Polar metabolites (negative-mode HILIC) in Fragile X versus isogenic control human iPSC-derived forebrain neurons

Loss of FMRP, caused by a CGG repeat expansion that silences FMR1, underlies Fragile X syndrome and has been linked to altered mitochondrial and glutamine metabolism. Forebrain excitatory neurons from a male Fragile X iPSC line were compared with neurons from a CRISPR-edited isogenic control line after four weeks of maturation. Whole-cell extracts were measured by negative-mode HILIC mass spectrometry.

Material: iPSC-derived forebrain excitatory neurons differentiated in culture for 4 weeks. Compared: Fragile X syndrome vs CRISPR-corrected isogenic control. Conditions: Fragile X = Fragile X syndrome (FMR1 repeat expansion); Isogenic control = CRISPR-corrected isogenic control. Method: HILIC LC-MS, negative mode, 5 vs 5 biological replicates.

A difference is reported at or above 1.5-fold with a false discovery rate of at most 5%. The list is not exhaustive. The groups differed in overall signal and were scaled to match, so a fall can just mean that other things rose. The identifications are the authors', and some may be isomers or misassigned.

Of 110 compounds tested, 4 were higher and 6 lower in “Fragile X” than in “Isogenic control”.

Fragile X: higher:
Deoxyguanosine: 6.6-fold, 5/5 agree, q=0.005; Phosphocreatine: 6.3-fold, 5/5 agree, q=0.007; dCMP: 3.1-fold, 5/5 agree, q=0.05; Glucosamine 6-phosphate: 2.7-fold, 5/5 agree, q=0.03.

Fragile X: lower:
Phosphoserine: 6.1-fold, 5/5 agree, q=0.004; IMP: 5.7-fold, 5/5 agree, q=0.004; AICAR-P: 2.9-fold, 5/5 agree, q=0.02; Phosphoenolpyruvic acid: 2.7-fold, 5/5 agree, q=0.004; Gluconic acid: 1.8-fold, 5/5 agree, q=0.01; Glycerol 2-phosphate: 1.6-fold, 5/5 agree, q=0.04.

Phosphocreatine is higher in Fragile X neurons. The purine-synthesis intermediates IMP and AICAR-P and the glycolytic intermediate phosphoenolpyruvate are lower.